## Uncharacterized protein (LOC100800889), Glycine max

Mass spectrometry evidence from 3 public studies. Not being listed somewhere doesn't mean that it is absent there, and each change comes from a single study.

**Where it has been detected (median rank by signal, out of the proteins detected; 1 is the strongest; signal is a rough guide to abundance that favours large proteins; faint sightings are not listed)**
- seed [rank 990 of 3500 (1 study)]
- leaf [rank 1700 of 7200 (1 study)]
- alternative protein food [rank 2500 of 4300 (1 study)]